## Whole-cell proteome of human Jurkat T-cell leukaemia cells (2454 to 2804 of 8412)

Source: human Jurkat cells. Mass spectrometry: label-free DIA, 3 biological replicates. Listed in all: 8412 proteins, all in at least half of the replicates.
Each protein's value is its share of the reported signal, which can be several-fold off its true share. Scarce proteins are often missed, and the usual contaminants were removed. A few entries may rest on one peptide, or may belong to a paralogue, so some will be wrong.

2454. CETN2 – Centrin-2 [P41208] [52 ppm]
2455. PPFIA3 – Liprin-alpha-3 [O75145] [52 ppm]
2456. CCDC97 – Coiled-coil domain-containing protein 97 [Q96F63] [52 ppm]
2457. SH3GLB2 – Endophilin-B2 [Q9NR46] [52 ppm]
2458. UBLCP1 – Ubiquitin-like domain-containing CTD phosphatase 1 [Q8WVY7] [52 ppm]
2459. ARRB2 – Beta-arrestin-2 [P32121] [52 ppm]
2460. SH3GL1 – Endophilin-A2 [Q99961] [52 ppm]
2461. GYPC – Glycophorin-C [P04921] [52 ppm]
2462. WDR70 – WD repeat-containing protein 70 [Q9NW82] [51 ppm]
2463. WIPI2 – WD repeat domain phosphoinositide-interacting protein 2 [Q9Y4P8] [51 ppm]
2464. OTUD6B – Deubiquitinase OTUD6B [Q8N6M0] [51 ppm]
2465. NUP107 – Nuclear pore complex protein Nup107 [P57740] [51 ppm]
2466. CHAF1A – Chromatin assembly factor 1 subunit A [Q13111] [51 ppm]
2467. HAUS6 – HAUS augmin-like complex subunit 6 [Q7Z4H7] [51 ppm]
2468. GGCT – Gamma-glutamylcyclotransferase [O75223] [51 ppm]
2469. TUBGCP2 – Gamma-tubulin complex component 2 [Q9BSJ2] [51 ppm]
2470. UBAP2 – Ubiquitin-associated protein 2 [Q5T6F2] [51 ppm]
2471. NELFB – Negative elongation factor B [Q8WX92] [51 ppm]
2472. PHRF1 – PHD and RING finger domain-containing protein 1 [Q9P1Y6] [51 ppm]
2473. SPC24 – Kinetochore protein Spc24 [K7EJH0] [51 ppm]
2474. RCOR1 – REST corepressor 1 [Q9UKL0] [51 ppm]
2475. NDUFS6 – NADH dehydrogenase [ubiquinone] iron-sulfur protein 6, mitochondrial [O75380] [51 ppm]
2476. AKR1B10 – Aldo-keto reductase family 1 member B10 [O60218] [51 ppm]
2477. HGS – Hepatocyte growth factor-regulated tyrosine kinase substrate [O14964] [51 ppm]
2478. FHIP2A – FHF complex subunit HOOK interacting protein 2A [Q5W0V3] [51 ppm]
2479. PURA – Transcriptional activator protein Pur-alpha [Q00577] [51 ppm]
2480. NFYC – Nuclear transcription factor Y subunit gamma [Q5T6K5] [51 ppm]
2481. PGM2L1 – Glucose 1,6-bisphosphate synthase [Q6PCE3] [51 ppm]
2482. IST1 – IST1 homolog [P53990] [51 ppm]
2483. NCAPG2 – Condensin-2 complex subunit G2 [Q86XI2] [51 ppm]
2484. RAD21 – Double-strand-break repair protein rad21 homolog [O60216] [51 ppm]
2485. SCRN1 – Secernin-1 [Q12765] [51 ppm]
2486. NARS2 – Asparaginyl-tRNA synthetase [Q96I59] [51 ppm]
2487. FKBP5 – Peptidyl-prolyl cis-trans isomerase FKBP5 [Q13451] [50 ppm]
2488. TMEM132A – Transmembrane protein 132A [Q24JP5] [50 ppm]
2489. WAPL – Wings apart-like protein homolog [Q7Z5K2] [50 ppm]
2490. GUK1 – Guanylate kinase [Q16774] [50 ppm]
2491. MRPL11 – Large ribosomal subunit protein uL11m [Q9Y3B7] [50 ppm]
2492. DDX20 – Probable ATP-dependent RNA helicase DDX20 [Q9UHI6] [50 ppm]
2493. SURF2 – Surfeit locus protein 2 [Q15527] [50 ppm]
2494. LAS1L – Ribosomal biogenesis protein LAS1L [Q9Y4W2] [50 ppm]
2495. SIPA1 – Signal-induced proliferation-associated protein 1 [Q96FS4] [50 ppm]
2496. RAB8B – Ras-related protein Rab-8B [Q92930] [50 ppm]
2497. URI1 – Unconventional prefoldin RPB5 interactor 1 [O94763] [50 ppm]
2498. KCNAB2 – Voltage-gated potassium channel subunit beta-2 [Q13303] [50 ppm]
2499. THY1 – Thy-1 membrane glycoprotein [P04216] [50 ppm]
2500. PRP4K – Serine/threonine-protein kinase PRP4 homolog [Q13523] [50 ppm]
2501. RMC1 – Regulator of MON1-CCZ1 complex [Q96DM3] [50 ppm]
2502. EIF2B5 – Translation initiation factor eIF2B subunit epsilon [Q13144] [50 ppm]
2503. SMG6 – Telomerase-binding protein EST1A [Q86US8] [50 ppm]
2504. EMC8 – ER membrane protein complex subunit 8 [O43402] [50 ppm]
2505. TRMT6 – tRNA (adenine(58)-N(1))-methyltransferase non-catalytic subunit TRM6 [Q9UJA5] [50 ppm]
2506. KAT7 – Histone acetyltransferase KAT7 [O95251] [50 ppm]
2507. CNPY3 – Protein canopy homolog 3 [Q9BT09] [50 ppm]
2508. PSMG3 – Proteasome assembly chaperone 3 [Q9BT73] [50 ppm]
2509. RNF20 – E3 ubiquitin-protein ligase BRE1A [Q5VTR2] [50 ppm]
2510. GRAP2 – GRB2-related adapter protein 2 [O75791] [50 ppm]
2511. NOL11 – Nucleolar protein 11 [Q9H8H0] [50 ppm]
2512. ALG9 – Alpha-1,2-mannosyltransferase ALG9 [Q9H6U8] [50 ppm]
2513. CLK3 – Dual specificity protein kinase CLK3 [P49761] [50 ppm]
2514. ARHGAP45 – Rho GTPase-activating protein 45 [Q92619] [49 ppm]
2515. SLC25A24 – Mitochondrial adenyl nucleotide antiporter SLC25A24 [Q6NUK1] [49 ppm]
2516. GTPBP1 – GTP-binding protein 1 [O00178] [49 ppm]
2517. NKRF – NF-kappa-B-repressing factor [O15226] [49 ppm]
2518. TXLNA – Alpha-taxilin [P40222] [49 ppm]
2519. TAPBP – Tapasin [O15533] [49 ppm]
2520. NOP53 – Ribosome biogenesis protein NOP53 [Q9NZM5] [49 ppm]
2521. ORC4 – Origin recognition complex subunit 4 [O43929] [49 ppm]
2522. EEA1 – Early endosome antigen 1 [Q15075] [49 ppm]
2523. SMPDL3B – Acid sphingomyelinase-like phosphodiesterase 3b [Q92485] [49 ppm]
2524. UBFD1 – Ubiquitin domain-containing protein UBFD1 [O14562] [49 ppm]
2525. PCYT2 – Ethanolamine-phosphate cytidylyltransferase [Q99447] [49 ppm]
2526. BAG3 – BAG family molecular chaperone regulator 3 [O95817] [49 ppm]
2527. AARS2 – Alanine--tRNA ligase, mitochondrial [Q5JTZ9] [49 ppm]
2528. CD2AP – CD2-associated protein [Q9Y5K6] [49 ppm]
2529. GIT1 – ARF GTPase-activating protein GIT1 [Q9Y2X7] [49 ppm]
2530. TMEM205 – Transmembrane protein 205 [Q6UW68] [49 ppm]
2531. BCL2L13 – Bcl-2-like protein 13 [Q9BXK5] [49 ppm]
2532. GAMT – Guanidinoacetate N-methyltransferase [Q14353] [49 ppm]
2533. SELENBP1 – Methanethiol oxidase [Q13228] [49 ppm]
2534. CCDC134 – Coiled-coil domain-containing protein 134 [Q9H6E4] [49 ppm]
2535. GCAT – 2-amino-3-ketobutyrate coenzyme A ligase, mitochondrial [O75600] [49 ppm]
2536. DCTN3 – Dynactin subunit 3 [O75935] [49 ppm]
2537. PTRHD1 – Putative peptidyl-tRNA hydrolase PTRHD1 [Q6GMV3] [49 ppm]
2538. CBLL1 – E3 ubiquitin-protein ligase Hakai [Q75N03] [49 ppm]
2539. MRPL37 – Large ribosomal subunit protein mL37 [Q9BZE1] [49 ppm]
2540. CMC2 – COX assembly mitochondrial protein 2 homolog [Q9NRP2] [49 ppm]
2541. SMYD5 – Protein-lysine N-trimethyltransferase SMYD5 [Q6GMV2] [48 ppm]
2542. BPNT2 – Golgi-resident adenosine 3',5'-bisphosphate 3'-phosphatase [Q9NX62] [48 ppm]
2543. NOP14 – Nucleolar protein 14 [P78316] [48 ppm]
2544. CREG1 – Protein CREG1 [O75629] [48 ppm]
2545. NOB1 – RNA-binding protein NOB1 [Q9ULX3] [48 ppm]
2546. SPIN1 – Spindlin-1 [Q9Y657] [48 ppm]
2547. AAAS – Aladin [Q9NRG9] [48 ppm]
2548. PUM3 – Pumilio homolog 3 [Q15397] [48 ppm]
2549. RAB5A – Ras-related protein Rab-5A [P20339] [48 ppm]
2550. NDUFAF3 – NADH dehydrogenase [ubiquinone] 1 alpha subcomplex assembly factor 3 [Q9BU61] [48 ppm]
2551. SEPTIN11 – Septin-11 [Q9NVA2] [48 ppm]
2552. SETD3 – Actin-histidine N-methyltransferase [Q86TU7] [48 ppm]
2553. FOXK2 – Forkhead box protein K2 [Q01167] [48 ppm]
2554. CUL4B – Cullin 4B, isoform CRA_e [K4DI93] [48 ppm]
2555. RCOR3 – REST corepressor 3 [Q9P2K3] [48 ppm]
2556. ACBD3 – Golgi resident protein GCP60 [Q9H3P7] [48 ppm]
2557. LMNA – Prelamin-A/C [P02545] [48 ppm]
2558. VPS36 – Vacuolar protein-sorting-associated protein 36 [Q86VN1] [48 ppm]
2559. PDLIM5 – PDZ and LIM domain protein 5 [Q96HC4] [48 ppm]
2560. LAMTOR1 – Ragulator complex protein LAMTOR1 [Q6IAA8] [48 ppm]
2561. KDM3B – Lysine-specific demethylase 3B [Q7LBC6] [48 ppm]
2562. STRN3 – Striatin-3 [Q13033] [48 ppm]
2563. SLC2A1 – Solute carrier family 2, facilitated glucose transporter member 1 [P11166] [48 ppm]
2564. PYCR3 – Pyrroline-5-carboxylate reductase 3 [Q53H96] [48 ppm]
2565. EPB41 – Protein 4.1 [P11171] [48 ppm]
2566. USP24 – Ubiquitin carboxyl-terminal hydrolase 24 [Q9UPU5] [48 ppm]
2567. RPL26L1 – Ribosomal protein uL24-like [Q9UNX3] [48 ppm]
2568. TBC1D2 – TBC1 domain family member 2A [Q9BYX2] [48 ppm]
2569. COMMD3-BMI1 – COMMD3-BMI1 readthrough [R4GMX3] [48 ppm]
2570. ILVBL – 2-hydroxyacyl-CoA lyase 2 [A1L0T0] [48 ppm]
2571. CHAMP1 – Chromosome alignment-maintaining phosphoprotein 1 [Q96JM3] [48 ppm]
2572. EXOSC2 – Exosome complex component RRP4 [Q13868] [48 ppm]
2573. TUBGCP3 – Gamma-tubulin complex component 3 [Q96CW5] [48 ppm]
2574. SLK – STE20-like serine/threonine-protein kinase [Q9H2G2] [48 ppm]
2575. DDX10 – Probable ATP-dependent RNA helicase DDX10 [Q13206] [48 ppm]
2576. MACF1 – Microtubule-actin cross-linking factor 1, isoforms 1/2/3/5 [H3BPE1] [48 ppm]
2577. AP3S1 – AP-3 complex subunit sigma-1 [Q92572] [47 ppm]
2578. GTF3C1 – General transcription factor 3C polypeptide 1 [Q12789] [47 ppm]
2579. ATG4B – Cysteine protease ATG4B [Q9Y4P1] [47 ppm]
2580. LANCL2 – LanC-like protein 2 [Q9NS86] [47 ppm]
2581. UBE2L6 – Ubiquitin/ISG15-conjugating enzyme E2 L6 [O14933] [47 ppm]
2582. DNLZ – DNL-type zinc finger protein [Q5SXM8] [47 ppm]
2583. NDUFC2 – NADH dehydrogenase [ubiquinone] 1 subunit C2 [O95298] [47 ppm]
2584. POGLUT1 – Protein O-glucosyltransferase 1 [Q8NBL1] [47 ppm]
2585. RIOX2 – Ribosomal oxygenase 2 [Q8IUF8] [47 ppm]
2586. LAGE3 – EKC/KEOPS complex subunit LAGE3 [Q14657] [47 ppm]
2587. METTL3 – N(6)-adenosine-methyltransferase catalytic subunit METTL3 [Q86U44] [47 ppm]
2588. MOCS2 – Molybdopterin synthase catalytic subunit [O96007] [47 ppm]
2589. SYNGR2 – Synaptogyrin-2 [O43760] [47 ppm]
2590. MRPS5 – Small ribosomal subunit protein uS5m [P82675] [47 ppm]
2591. SSR3 – Translocon-associated protein subunit gamma [Q9UNL2] [47 ppm]
2592. AURKB – Aurora kinase B [Q96GD4] [47 ppm]
2593. PLRG1 – Pleiotropic regulator 1 [O43660] [47 ppm]
2594. DNAJC19 – Mitochondrial import inner membrane translocase subunit TIM14 [Q96DA6] [47 ppm]
2595. GMNN – Geminin [O75496] [47 ppm]
2596. PRKAB1 – 5'-AMP-activated protein kinase subunit beta-1 [Q9Y478] [47 ppm]
2597. VCAN – Versican core protein [P13611] [47 ppm]
2598. UBQLN2 – Ubiquilin-2 [Q9UHD9] [47 ppm]
2599. TIMM8A – Mitochondrial import inner membrane translocase subunit Tim8 A [O60220] [47 ppm]
2600. STAMBP – STAM-binding protein [O95630] [47 ppm]
2601. IKZF2 – Zinc finger protein Helios [Q9UKS7] [47 ppm]
2602. GID8 – Glucose-induced degradation protein 8 homolog [Q9NWU2] [47 ppm]
2603. STOM – Stomatin [P27105] [47 ppm]
2604. HEATR3 – HEAT repeat-containing protein 3 [Q7Z4Q2] [47 ppm]
2605. UCKL1 – Uridine-cytidine kinase-like 1 [Q9NWZ5] [47 ppm]
2606. DCUN1D1 – DCN1-like protein 1 [Q96GG9] [47 ppm]
2607. MAP1S – Microtubule-associated protein 1S [Q66K74] [47 ppm]
2608. WDR81 – WD repeat-containing protein 81 [Q562E7] [47 ppm]
2609. NLE1 – Notchless protein homolog 1 [Q9NVX2] [47 ppm]
2610. PPCS – Phosphopantothenate--cysteine ligase [Q9HAB8] [47 ppm]
2611. UBE2T – Ubiquitin-conjugating enzyme E2 T [Q9NPD8] [47 ppm]
2612. MRPS9 – Small ribosomal subunit protein uS9m [P82933] [47 ppm]
2613. USP1 – Ubiquitin carboxyl-terminal hydrolase 1 [O94782] [47 ppm]
2614. TMEM167A – Protein kish-A [Q8TBQ9] [47 ppm]
2615. CTNNA1 – Catenin alpha-1 [P35221] [47 ppm]
2616. DNAJC17 – DnaJ homolog subfamily C member 17 [Q9NVM6] [47 ppm]
2617. SLTM – SAFB-like transcription modulator [Q9NWH9] [47 ppm]
2618. CWC25 – Pre-mRNA-splicing factor CWC25 homolog [Q9NXE8] [46 ppm]
2619. PHAX – Phosphorylated adapter RNA export protein [Q9H814] [46 ppm]
2620. SEPTIN3 – Neuronal-specific septin-3 [Q9UH03] [46 ppm]
2621. MRPL39 – Large ribosomal subunit protein mL39 [Q9NYK5] [46 ppm]
2622. CHMP7 – Charged multivesicular body protein 7 [Q8WUX9] [46 ppm]
2623. NUP37 – Nucleoporin Nup37 [Q8NFH4] [46 ppm]
2624. EXOC5 – Exocyst complex component 5 [O00471] [46 ppm]
2625. PPP4R2 – Serine/threonine-protein phosphatase 4 regulatory subunit 2 [Q9NY27] [46 ppm]
2626. PELP1 – Proline-, glutamic acid- and leucine-rich protein 1 [Q8IZL8] [46 ppm]
2627. ARFGAP3 – ADP-ribosylation factor GTPase-activating protein 3 [Q9NP61] [46 ppm]
2628. CHEK1 – Serine/threonine-protein kinase Chk1 [O14757] [46 ppm]
2629. FAM133B – Protein FAM133B [Q5BKY9] [46 ppm]
2630. TKFC – Triokinase/FMN cyclase [Q3LXA3] [46 ppm]
2631. TRIP4 – Activating signal cointegrator 1 [Q15650] [46 ppm]
2632. BST2 – Bone marrow stromal antigen 2 [Q10589] [46 ppm]
2633. SNX8 – Sorting nexin-8 [Q9Y5X2] [46 ppm]
2634. TRMT2A – tRNA (uracil-5-)-methyltransferase homolog A [Q8IZ69] [46 ppm]
2635. STXBP2 – Syntaxin-binding protein 2 [Q15833] [46 ppm]
2636. UQCC6 – Ubiquinol-cytochrome c reductase complex assembly factor 6 [Q69YU5] [46 ppm]
2637. GLB1 – Beta-galactosidase [P16278] [46 ppm]
2638. MRPS35 – Small ribosomal subunit protein mS35 [P82673] [46 ppm]
2639. PRPF18 – Pre-mRNA-splicing factor 18 [Q99633] [46 ppm]
2640. RPF1 – Ribosome production factor 1 [Q9H9Y2] [46 ppm]
2641. NXF1 – Nuclear RNA export factor 1 [Q9UBU9] [46 ppm]
2642. ARFGAP1 – ADP-ribosylation factor GTPase-activating protein 1 [Q8N6T3] [46 ppm]
2643. CLASP1 – CLIP-associating protein 1 [Q7Z460] [46 ppm]
2644. PARVG – Gamma-parvin [Q9HBI0] [46 ppm]
2645. MRI1 – Methylthioribose-1-phosphate isomerase [Q9BV20] [46 ppm]
2646. SPTLC1 – Serine palmitoyltransferase 1 [O15269] [46 ppm]
2647. MRPS22 – Small ribosomal subunit protein mS22 [P82650] [46 ppm]
2648. GNS – N-acetylglucosamine-6-sulfatase [P15586] [46 ppm]
2649. GALNT7 – N-acetylgalactosaminyltransferase 7 [Q86SF2] [46 ppm]
2650. CWC22 – Pre-mRNA-splicing factor CWC22 homolog [Q9HCG8] [46 ppm]
2651. COMMD3 – COMM domain-containing protein 3 [Q9UBI1] [46 ppm]
2652. UBL4A – Ubiquitin-like protein 4A [P11441] [46 ppm]
2653. CDCA7 – Cell division cycle-associated protein 7 [Q9BWT1] [46 ppm]
2654. DHX29 – ATP-dependent RNA helicase DHX29 [Q7Z478] [45 ppm]
2655. HCLS1 – Hematopoietic lineage cell-specific protein [P14317] [45 ppm]
2656. RBM34 – RNA-binding protein 34 [P42696] [45 ppm]
2657. GOSR2 – Golgi SNAP receptor complex member 2 [O14653] [45 ppm]
2658. ANKFY1 – Rabankyrin-5 [Q9P2R3] [45 ppm]
2659. FMNL1 – Formin-like protein 1 [O95466] [45 ppm]
2660. SPTLC2 – Serine palmitoyltransferase 2 [O15270] [45 ppm]
2661. SNRPD1 – Small nuclear ribonucleoprotein Sm D1 [P62314] [45 ppm]
2662. NDUFS4 – NADH dehydrogenase [ubiquinone] iron-sulfur protein 4, mitochondrial [O43181] [45 ppm]
2663. CAMK1D – Calcium/calmodulin-dependent protein kinase type 1D [Q8IU85] [45 ppm]
2664. CYTH1 – Cytohesin-1 [Q15438] [45 ppm]
2665. RPP40 – Ribonuclease P protein subunit p40 [O75818] [45 ppm]
2666. CDC16 – Cell division cycle protein 16 homolog [Q13042] [45 ppm]
2667. DIMT1 – Dimethyladenosine transferase [Q9UNQ2] [45 ppm]
2668. NGDN – Neuroguidin [Q8NEJ9] [45 ppm]
2669. NUDT2 – Bis(5'-nucleosyl)-tetraphosphatase [asymmetrical] [P50583] [45 ppm]
2670. FNTA – Protein farnesyltransferase/geranylgeranyltransferase type-1 subunit alpha [P49354] [45 ppm]
2671. UAP1L1 – UDP-N-acetylhexosamine pyrophosphorylase-like protein 1 [Q3KQV9] [45 ppm]
2672. MTAP – S-methyl-5'-thioadenosine phosphorylase [Q13126] [45 ppm, found in 2 of 3]
2673. UBA5 – Ubiquitin-like modifier-activating enzyme 5 [Q9GZZ9] [45 ppm]
2674. NHLRC2 – NHL repeat-containing protein 2 [Q8NBF2] [45 ppm]
2675. ZBTB7A – Zinc finger and BTB domain-containing protein 7A [O95365] [45 ppm]
2676. GTF2E2 – Transcription initiation factor IIE subunit beta [P29084] [45 ppm]
2677. GNL2 – Nucleolar GTP-binding protein 2 [Q13823] [45 ppm]
2678. ERCC2 – General transcription and DNA repair factor IIH helicase subunit XPD [P18074] [45 ppm]
2679. ANTXR2 – Anthrax toxin receptor 2 [P58335] [45 ppm]
2680. RPP30 – Ribonuclease P protein subunit p30 [P78346] [45 ppm]
2681. PSMG2 – Proteasome assembly chaperone 2 [Q969U7] [45 ppm]
2682. SIRT1 – NAD-dependent protein deacetylase sirtuin-1 [Q96EB6] [45 ppm]
2683. HIRIP3 – HIRA-interacting protein 3 [Q9BW71] [45 ppm]
2684. AATF – Protein AATF [Q9NY61] [45 ppm]
2685. RFT1 – Man(5)GlcNAc(2)-PP-dolichol translocation protein RFT1 [Q96AA3] [45 ppm]
2686. ABRAXAS2 – BRISC complex subunit Abraxas 2 [Q15018] [45 ppm]
2687. SART3 – Squamous cell carcinoma antigen recognized by T-cells 3 [A0A499FI31] [45 ppm]
2688. EZH2 – Histone-lysine N-methyltransferase EZH2 [Q15910] [45 ppm]
2689. ANAPC1 – Anaphase-promoting complex subunit 1 [Q9H1A4] [45 ppm]
2690. EMC2 – ER membrane protein complex subunit 2 [Q15006] [45 ppm]
2691. ANKRD17 – Ankyrin repeat domain-containing protein 17 [O75179] [45 ppm]
2692. MRPL47 – Large ribosomal subunit protein uL29m [Q9HD33] [45 ppm]
2693. EPS15 – Epidermal growth factor receptor substrate 15 [P42566] [45 ppm]
2694. RNF181 – E3 ubiquitin-protein ligase RNF181 [Q9P0P0] [45 ppm]
2695. STXBP1 – Syntaxin-binding protein 1 [P61764] [45 ppm]
2696. IRF2 – Interferon regulatory factor 2 [P14316] [45 ppm]
2697. AGL – Glycogen debranching enzyme [P35573] [45 ppm]
2698. ASH2L – Set1/Ash2 histone methyltransferase complex subunit ASH2 [Q9UBL3] [45 ppm]
2699. METTL26 – Methyltransferase-like 26 [Q96S19] [45 ppm]
2700. MRPS26 – Small ribosomal subunit protein mS26 [Q9BYN8] [45 ppm]
2701. KIF20A – Kinesin-like protein KIF20A [O95235] [45 ppm]
2702. MYDGF – Myeloid-derived growth factor [Q969H8] [45 ppm]
2703. RANBP9 – Ran-binding protein 9 [Q96S59] [44 ppm]
2704. HEXIM1 – Protein HEXIM1 [O94992] [44 ppm]
2705. FAM241B – Protein FAM241B [Q96D05] [44 ppm]
2706. UTP4 – U3 small nucleolar RNA-associated protein 4 homolog [Q969X6] [44 ppm]
2707. TCF3 – Transcription factor E2-alpha [P15923] [44 ppm]
2708. NQO2 – Ribosyldihydronicotinamide dehydrogenase [quinone] [P16083] [44 ppm]
2709. MCAT – Malonyl-CoA-acyl carrier protein transacylase, mitochondrial [Q8IVS2] [44 ppm]
2710. CNOT8 – CCR4-NOT transcription complex subunit 8 [Q9UFF9] [44 ppm]
2711. UNC45A – Protein unc-45 homolog A [Q9H3U1] [44 ppm]
2712. PPP3R1 – Calcineurin subunit B type 1 [P63098] [44 ppm]
2713. DCAF13 – DDB1- and CUL4-associated factor 13 [Q9NV06] [44 ppm]
2714. DAP – Death-associated protein 1 [P51397] [44 ppm]
2715. CDKN2AIP – CDKN2A-interacting protein [Q9NXV6] [44 ppm]
2716. UBE2D1/UBE2D4 – Ubiquitin-conjugating enzyme E2 D1 [P51668] [44 ppm]
2717. HDAC4 – Histone deacetylase 4 [P56524] [44 ppm]
2718. MRPS6 – Small ribosomal subunit protein bS6m [P82932] [44 ppm]
2719. LARP4 – La-related protein 4 [Q71RC2] [44 ppm]
2720. NEDD4 – E3 ubiquitin-protein ligase NEDD4 [P46934] [44 ppm]
2721. DHX36 – ATP-dependent DNA/RNA helicase DHX36 [Q9H2U1] [44 ppm]
2722. SLC25A17 – Peroxisomal membrane protein PMP34 [O43808] [44 ppm]
2723. SYMPK – Symplekin [Q92797] [44 ppm]
2724. IL13RA2 – Interleukin-13 receptor subunit alpha-2 [Q14627] [44 ppm]
2725. CLP1 – Polyribonucleotide 5'-hydroxyl-kinase Clp1 [Q92989] [44 ppm]
2726. EIPR1 – EARP and GARP complex-interacting protein 1 [Q53HC9] [44 ppm]
2727. LGALS3BP – Galectin-3-binding protein [Q08380] [44 ppm]
2728. DIS3L2 – DIS3-like exonuclease 2 [Q8IYB7] [44 ppm]
2729. PAAF1 – Proteasomal ATPase-associated factor 1 [Q9BRP4] [44 ppm]
2730. POC5 – Centrosomal protein POC5 [Q8NA72] [44 ppm]
2731. MRRF – Ribosome-recycling factor, mitochondrial [Q96E11] [44 ppm]
2732. CROCC – Rootletin [Q5TZA2] [44 ppm]
2733. TMEM30A – Cell cycle control protein 50A [Q9NV96] [44 ppm]
2734. NRM – Nurim [Q8IXM6] [44 ppm]
2735. APOO – MICOS complex subunit MIC26 [Q9BUR5] [44 ppm]
2736. SPART – Spartin [Q8N0X7] [44 ppm]
2737. AP3B1 – AP-3 complex subunit beta-1 [O00203] [44 ppm]
2738. LENG1 – Leukocyte receptor cluster member 1 [Q96BZ8] [44 ppm]
2739. SLBP – Histone RNA hairpin-binding protein [Q14493] [44 ppm]
2740. RIOX1 – Ribosomal oxygenase 1 [Q9H6W3] [43 ppm]
2741. PALS2 – Protein PALS2 [Q9NZW5] [43 ppm]
2742. CMC1 – COX assembly mitochondrial protein homolog [Q7Z7K0] [43 ppm]
2743. APOL2 – Apolipoprotein L2 [J3KQL8] [43 ppm]
2744. TCF7 – Transcription factor 7 [P36402] [43 ppm]
2745. TMEM126A – Transmembrane protein 126A [Q9H061] [43 ppm]
2746. POP1 – Ribonucleases P/MRP protein subunit POP1 [Q99575] [43 ppm]
2747. SLX9 – Ribosome biogenesis protein SLX9 homolog [Q9NSI2] [43 ppm]
2748. GLUL – Glutamine synthetase [P15104] [43 ppm]
2749. CFAP20 – Cilia- and flagella-associated protein 20 [Q9Y6A4] [43 ppm]
2750. CUTC – Copper homeostasis protein cutC homolog [Q9NTM9] [43 ppm]
2751. ACOT13 – Acyl-coenzyme A thioesterase 13 [Q9NPJ3] [43 ppm]
2752. REPS1 – RalBP1-associated Eps domain-containing protein 1 [Q96D71] [43 ppm]
2753. PSMB10 – Proteasome subunit beta type-10 [P40306] [43 ppm]
2754. ALKBH5 – RNA demethylase ALKBH5 [Q6P6C2] [43 ppm]
2755. RASA3 – Ras GTPase-activating protein 3 [Q14644] [43 ppm]
2756. OSBPL11 – Oxysterol-binding protein-related protein 11 [Q9BXB4] [43 ppm]
2757. SSBP3 – Single-stranded DNA-binding protein 3 [Q9BWW4] [43 ppm]
2758. ROCK1 – Rho-associated protein kinase 1 [Q13464] [43 ppm]
2759. ATP2B4 – Plasma membrane calcium-transporting ATPase 4 [P23634] [43 ppm]
2760. SCD – Stearoyl-CoA desaturase [O00767] [43 ppm]
2761. CYB5A – Cytochrome b5 [P00167] [43 ppm]
2762. NUSAP1 – Nucleolar and spindle-associated protein 1 [Q9BXS6] [43 ppm]
2763. TRIP6 – Thyroid receptor-interacting protein 6 [Q15654] [43 ppm]
2764. DCXR – L-xylulose reductase [Q7Z4W1] [43 ppm]
2765. ZNF622 – Cytoplasmic 60S subunit biogenesis factor ZNF622 [Q969S3] [43 ppm]
2766. DHX38 – Pre-mRNA-splicing factor ATP-dependent RNA helicase PRP16 [Q92620] [43 ppm]
2767. IRF2BP1 – Interferon regulatory factor 2-binding protein 1 [Q8IU81] [43 ppm]
2768. PPM1F – Protein phosphatase 1F [P49593] [42 ppm]
2769. GOLGA3 – Golgin subfamily A member 3 [Q08378] [42 ppm]
2770. PRCP – Lysosomal Pro-X carboxypeptidase [P42785] [42 ppm]
2771. MTPAP – Poly(A) RNA polymerase, mitochondrial [Q9NVV4] [42 ppm]
2772. FUNDC2 – FUN14 domain-containing protein 2 [Q9BWH2] [42 ppm]
2773. ARK2N – Protein ARK2N [Q96B23] [42 ppm]
2774. NCK1 – SH2/SH3 adapter protein NCK1 [P16333] [42 ppm]
2775. USP9X – Ubiquitin carboxyl-terminal hydrolase 9X [Q93008] [42 ppm]
2776. IREB2 – Iron-responsive element-binding protein 2 [P48200] [42 ppm]
2777. ETFDH – Electron transfer flavoprotein-ubiquinone oxidoreductase, mitochondrial [Q16134] [42 ppm]
2778. STXBP5 – Syntaxin-binding protein 5 [Q5T5C0] [42 ppm]
2779. ATP6V1C1 – V-type proton ATPase subunit C 1 [P21283] [42 ppm]
2780. RB1CC1 – RB1-inducible coiled-coil protein 1 [Q8TDY2] [42 ppm]
2781. RSBN1L – Lysine-specific demethylase RSBN1L [Q6PCB5] [42 ppm]
2782. GSK3A – Glycogen synthase kinase-3 alpha [P49840] [42 ppm]
2783. YIPF5 – Protein YIPF5 [Q969M3] [42 ppm]
2784. IAH1 – Isoamyl acetate-hydrolyzing esterase 1 homolog [Q2TAA2] [42 ppm]
2785. FDXR – NADPH:adrenodoxin oxidoreductase, mitochondrial [P22570] [42 ppm]
2786. PHF14 – PHD finger protein 14 [O94880] [42 ppm]
2787. LDAH – Lipid droplet-associated hydrolase [Q9H6V9] [42 ppm]
2788. UNG – Uracil-DNA glycosylase [P13051] [42 ppm]
2789. CMTR1 – Cap-specific mRNA (nucleoside-2'-O-)-methyltransferase 1 [Q8N1G2] [42 ppm]
2790. PC – Pyruvate carboxylase, mitochondrial [P11498] [42 ppm]
2791. RALB – Ras-related protein Ral-B [P11234] [42 ppm]
2792. YTHDC1 – YTH domain-containing protein 1 [Q96MU7] [42 ppm]
2793. ROCK2 – Rho-associated protein kinase 2 [O75116] [42 ppm]
2794. GMPR2 – GMP reductase 2 [Q9P2T1] [42 ppm]
2795. PRIM1 – DNA primase small subunit [P49642] [42 ppm]
2796. MRPS18B – Small ribosomal subunit protein mS40 [Q9Y676] [42 ppm]
2797. EIF2AK2 – Interferon-induced, double-stranded RNA-activated protein kinase [P19525] [42 ppm]
2798. STX8 – Syntaxin-8 [Q9UNK0] [42 ppm]
2799. EIF2B3 – Translation initiation factor eIF2B subunit gamma [Q9NR50] [42 ppm]
2800. SNX12 – Sorting nexin-12 [Q9UMY4] [42 ppm]
2801. MFN1 – Mitofusin-1 [Q8IWA4] [42 ppm]
2802. COQ6 – Ubiquinone biosynthesis monooxygenase COQ6, mitochondrial [Q9Y2Z9] [42 ppm]
2803. SNX27 – Sorting nexin-27 [Q96L92] [42 ppm]
2804. RPS6KA1 – Ribosomal protein S6 kinase alpha-1 [Q15418] [42 ppm]